**Thr-Thr**

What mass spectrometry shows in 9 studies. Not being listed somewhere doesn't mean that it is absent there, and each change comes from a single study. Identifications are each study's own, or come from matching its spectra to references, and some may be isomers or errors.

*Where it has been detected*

- cultured cells (Eggerthella lenta) [1 study]
- cultured cells (Fusobacterium nucleatum) [1 study]
- liver (Homo sapiens) [1 study]
- jejunum lumen (Homo sapiens) [1 study]
- feces (Homo sapiens) [1 study]
- intestinal lumen (Homo sapiens) [1 study]
- stool (Homo sapiens) [1 study]
- A549 cells (Homo sapiens) [1 study]
- A549 cells (Homo sapiens with Rickettsia parkeri) [1 study]
- cecal contents (Mus musculus) [1 study]
- cecal contents (Mus musculus with Eggerthella lenta) [1 study]
- large intestine contents (Mus musculus) [1 study]
- large intestine contents (Mus musculus with Eggerthella lenta) [1 study]
- small intestine contents (Mus musculus) [1 study]
- small intestine contents (Mus musculus with Eggerthella lenta) [1 study]
- cultured cells (Veillonella parvula) [1 study]
- feces (microbial community with Homo sapiens) [1 study]

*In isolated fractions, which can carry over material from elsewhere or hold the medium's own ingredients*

- cultured cells, culture medium (Veillonella parvula) [1 study]

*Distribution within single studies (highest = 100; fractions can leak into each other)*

- Mus musculus: medulla 100, pons 95, midbrain 77, thalamus 61, down to olfactory bulb 13

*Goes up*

- age 2 months vs birth — feces of infants and young children — 3.1x (n=40)
- age 6 months vs birth — feces of infants and young children — 2.4x (n=40)

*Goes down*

- Rickettsia parkeri infection (4 days) vs mock-infected — human A549 cells — 2.5x (n=5)

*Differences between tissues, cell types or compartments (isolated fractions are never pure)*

- olfactory bulb vs cerebral cortex — brain regions of 92-week-old wild-type C57BL/6N mice — 3.7x lower (n=15)